== Cavia porcellus ZNF185 LIM zinc-binding domain-containing protein [A0A286XG18] ==

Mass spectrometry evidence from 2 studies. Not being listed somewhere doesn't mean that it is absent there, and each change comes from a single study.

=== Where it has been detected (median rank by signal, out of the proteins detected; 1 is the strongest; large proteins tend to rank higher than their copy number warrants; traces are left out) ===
sclera; #310 of 6100 (1 study)
choroid; #790 of 6700 (1 study)
retina; #3000 of 6600 (1 study)

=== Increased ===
aortic constriction plus isoproterenol heart failure vs sham control [left ventricle free wall of guinea pig hearts]: 1.5-fold (n=4)